## rps12 (Small ribosomal subunit protein uS12) in Methanococcus maripaludis

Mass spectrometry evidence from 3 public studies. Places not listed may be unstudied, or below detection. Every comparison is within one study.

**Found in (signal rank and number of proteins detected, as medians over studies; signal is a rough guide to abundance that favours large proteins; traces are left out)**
cultured cells (Methanococcus maripaludis with Desulfovibrio vulgaris)  #240 of 3000 (1 study)
cultured cells  #240 of 730 (3 studies, 51 to 250)

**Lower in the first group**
syntrophic coculture of Methanococcus maripaludis and Desulfovibrio vulgaris; HR2 coculture sample 1000 vs ancestral coculture: 1.7x (n=5)